Title: Danio rerio ifitm1, IFITM1

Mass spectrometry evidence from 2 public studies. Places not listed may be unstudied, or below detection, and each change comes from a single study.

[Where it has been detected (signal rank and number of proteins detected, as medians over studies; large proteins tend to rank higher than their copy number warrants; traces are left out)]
  larval trunk  no. 600 of 5700 (1 study)

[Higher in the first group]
  zebrafish PAC2 embryonic cell line cultured cells | day 14 (stationary phase) vs day 8 (exponential phase) | 6.7× (n=4)
  zebrafish PAC2 embryonic cell line cultured cells | day 18 (early stationary phase) vs day 7 (mid-exponential phase) | 22× (n=3)